Escherichia coli cpdA (3',5'-cyclic adenosine monophosphate phosphodiesterase CpdA)

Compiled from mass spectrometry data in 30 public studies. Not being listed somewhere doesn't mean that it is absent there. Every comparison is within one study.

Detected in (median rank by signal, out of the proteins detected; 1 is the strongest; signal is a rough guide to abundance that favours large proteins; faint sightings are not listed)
- cultured cells | #1100 of 2000 (27 studies, middle half 940 to 1200)
- cultured cells (Escherichia coli with Escherichia virus T7) | #1500 of 2700 (1 study)
- cultured cells (Escherichia coli with Escherichia phage hildybeyeler) | #1500 of 2400 (1 study)
- biofilm | #1500 of 2400 (1 study)

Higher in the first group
- uropathogenic Escherichia coli CFT073 cells grown in MOPS glucose minimal medium | fur deletion vs wild type, anaerobic growth | 1.7× (n=3)
- Escherichia coli K-12 MG1655 cells grown in MOPS glucose minimal medium | fur deletion vs wild type, anaerobic growth | 2.1× (n=3)
- Escherichia coli K-12 MG1655 cells grown in MOPS glucose minimal medium | fur deletion vs wild type, aerobic growth | 2.3× (n=3)

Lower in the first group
- Escherichia coli ATCC 25922 cells grown in LB to early stationary phase | corramycin (0.125x MIC) vs DMSO | 1.5× (n=4)
- Escherichia coli cells grown in M9 minimal medium | glucose plus casamino acids vs glucose only, strain LY177 | 1.5× (n=3)